Saccharomyces cerevisiae TUB1, Tubulin alpha-1 chain [P09733]

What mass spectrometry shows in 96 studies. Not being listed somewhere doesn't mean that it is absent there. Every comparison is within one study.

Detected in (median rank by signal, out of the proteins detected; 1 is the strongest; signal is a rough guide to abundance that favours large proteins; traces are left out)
meiotic cells  no. 240 of 2600 (1 study)
colonies  no. 440 of 2500 (1 study)
cultured cells  no. 500 of 2800 (86 studies, middle half 380 to 620)

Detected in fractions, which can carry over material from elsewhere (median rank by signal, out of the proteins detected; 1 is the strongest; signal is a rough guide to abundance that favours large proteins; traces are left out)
cultured cells, nucleus  no. 390 of 3400 (2 studies, 340 to 450)
cultured cells, ribosomes  no. 310 of 1900 (1 study)
cultured cells, insoluble fraction  no. 390 of 3000 (2 studies, 330 to 460)
cultured cells, soluble fraction  no. 380 of 2200 (4 studies, 310 to 460)
cultured cells, cytosol  no. 410 of 2600 (1 study)

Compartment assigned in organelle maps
cytosol  yeast cells

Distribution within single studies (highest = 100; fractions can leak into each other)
fractions of cultured cells: 100 kDa filter retentate 100, 50 kDa filter retentate 27
fractions of cultured cells: cytosol 100, 1,000 g pellet 26, 24,000 g pellet 25, 3,000 g pellet 24, down to 78,000 g pellet 14

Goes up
diploid SK1 budding yeast cells | 5 h vs 0 h in sporulation medium | 1.7× (n=3)
diploid SK1 budding yeast cells | 10 h vs 0 h in sporulation medium | 2.1× (n=3)

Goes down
haploid Saccharomyces cerevisiae cells grown in SCD medium | prior heat shock vs no heat shock, 1 h glucose starvation | 1.5× (n=4)
haploid Saccharomyces cerevisiae cells grown in SCD medium | prior heat shock vs no heat shock, 1 h glucose starvation with antimycin A | 1.6× (n=4)

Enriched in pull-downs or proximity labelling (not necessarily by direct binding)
anti-FLAG pull-downs from Saccharomyces cerevisiae cells | Taf2-Flag pull-down vs untagged strain | 2.3× (n=3)

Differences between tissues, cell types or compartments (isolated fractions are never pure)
high-speed sedimentation fractions of cross-linked lysate of Saccharomyces cerevisiae cells expressing Myc-tagged Tpk3 | pellet vs supernatant fraction, unstressed | 3.6× lower (n=3)